== Cysteine desulfurase (ZMO1022) in Zymomonas mobilis ==

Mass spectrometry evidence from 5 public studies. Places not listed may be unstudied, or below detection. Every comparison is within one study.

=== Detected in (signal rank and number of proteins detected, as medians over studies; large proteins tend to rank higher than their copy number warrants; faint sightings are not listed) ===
  cultured cells	no. 740 of 1500 (5 studies, 670 to 880)

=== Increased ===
  extracellular fraction (culture supernatant) of Zymomonas mobilis ZM4 expressing Caulobacter crescentus glycosyl hydrolase GH3; cellobiose-adapted growth vs glucose growth: 1.6-fold (n=3)
  extracellular fraction (culture supernatant) of Zymomonas mobilis ZM4 expressing Caulobacter crescentus glycosyl hydrolase GH3; sucrose-adapted growth vs glucose growth: 2.7-fold (n=3)